Title: CHLRE_02g088900v5 (Ribosomal protein), Chlamydomonas reinhardtii

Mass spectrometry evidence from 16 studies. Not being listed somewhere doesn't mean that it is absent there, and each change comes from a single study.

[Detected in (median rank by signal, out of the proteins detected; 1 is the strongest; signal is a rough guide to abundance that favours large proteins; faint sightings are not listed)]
cultured cells: #200 of 2600 (12 studies, middle half 160 to 220)

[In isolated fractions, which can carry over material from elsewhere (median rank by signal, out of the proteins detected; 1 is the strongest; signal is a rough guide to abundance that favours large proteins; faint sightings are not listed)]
cultured cells, thylakoids: #190 of 2200 (1 study)
culture medium: #100 of 450 (1 study)
cultured cells, membranes: #290 of 1800 (1 study)

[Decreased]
very low CO2 (24 h) vs high CO2, in wild type [Chlamydomonas reinhardtii CC-4349 cells grown photoautotrophically]: 1.6× (n=6)

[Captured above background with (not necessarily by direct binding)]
uL5c-HA pull-down vs untagged control, both at 25 °C [anti-HA pull-downs of plastid ribosomes (uL5c-HA) from Chlamydomonas reinhardtii CC-1690 cells vs anti-HA pull-downs from Chlamydomonas reinhardtii CC-1690 cells without HA-tagged protein]: 20× (n=3)
uL5c-HA pull-down vs untagged control, both after 180 min at 40 °C [anti-HA pull-downs of plastid ribosomes (uL5c-HA) from Chlamydomonas reinhardtii CC-1690 cells vs anti-HA pull-downs from Chlamydomonas reinhardtii CC-1690 cells without HA-tagged protein]: 18× (n=3)